Felis catus EEF2 Eukaryotic translation elongation factor 2

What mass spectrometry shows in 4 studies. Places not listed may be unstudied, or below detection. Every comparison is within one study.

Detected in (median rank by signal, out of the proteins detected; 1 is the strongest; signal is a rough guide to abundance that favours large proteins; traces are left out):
- oocytes | rank 320 of 3200 (1 study)
- heart | rank 210 of 530 (1 study)
- skeletal muscle | rank 550 of 2100 (1 study)
- blood serum | rank 670 of 1600 (1 study)
- connective tissue | rank 900 of 1800 (1 study)